**mdh Malate dehydrogenase in Francisella tularensis [A0Q6K3]**

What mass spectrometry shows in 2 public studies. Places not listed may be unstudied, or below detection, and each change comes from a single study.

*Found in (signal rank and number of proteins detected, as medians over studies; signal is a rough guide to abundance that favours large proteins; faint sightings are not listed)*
• cultured cells: rank 32 of 1300 (1 study)

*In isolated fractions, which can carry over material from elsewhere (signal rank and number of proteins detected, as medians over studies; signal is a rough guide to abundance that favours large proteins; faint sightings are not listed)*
• cultured cells, membranes: rank 200 of 1100 (1 study)

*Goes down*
• membrane-enriched fraction of Francisella tularensis subsp. novicida U112 cultures | lpxD1 null mutant vs wild type, both at 18 °C | 2.5-fold (n=3)